Escherichia coli dedD, Cell division protein DedD [P09549]

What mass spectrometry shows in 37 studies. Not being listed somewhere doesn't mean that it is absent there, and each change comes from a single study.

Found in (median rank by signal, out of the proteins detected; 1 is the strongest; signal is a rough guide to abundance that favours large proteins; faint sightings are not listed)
biofilm — #1000 of 2400 (1 study)
cultured cells (Escherichia coli with Escherichia virus T7) — #1300 of 2700 (1 study)
cultured cells — #1200 of 2100 (30 studies, middle half 990 to 1400)

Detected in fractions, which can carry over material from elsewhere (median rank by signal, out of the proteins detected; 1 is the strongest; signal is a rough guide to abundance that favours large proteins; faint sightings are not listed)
cultured cells, membrane vesicles, gradient fraction 6 — #360 of 2000 (1 study)
cultured cells, membrane vesicles, gradient fraction 5 — #360 of 2000 (1 study)
cultured cells, membrane vesicles, gradient fraction 4 — #440 of 2000 (1 study)
cultured cells, membranes — #460 of 2000 (1 study)
cultured cells, membrane vesicles, gradient fraction 7 — #460 of 2000 (1 study)
cultured cells, insoluble fraction — #460 of 2000 (2 studies, 450 to 470)
cultured cells, membrane vesicles, gradient fraction 11 — #540 of 1900 (1 study)

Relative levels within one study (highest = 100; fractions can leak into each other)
fractions of cultured cells: Tris/Triton X-100-soluble fraction 100, Tris/SDS-soluble fraction 84

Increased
90 min outgrowth vs stationary phase (0 min) [Escherichia coli K-12 cells growing in LB]: 8.1× (n=2)
tsp deletion vs wild type [Escherichia coli K-12 MG1655 cells in late stationary phase LB culture]: 2.6× (n=3)

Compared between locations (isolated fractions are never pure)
Tris/Triton X-100-soluble fraction vs Tris-soluble fraction [Escherichia coli K-12 MG1655 cells grown in LB to early stationary phase]: quantified only in Triton-soluble (n=3)
Tris/SDS-soluble fraction vs Tris-soluble fraction [Escherichia coli K-12 MG1655 cells grown in LB to early stationary phase]: quantified only in SDS-soluble (n=3)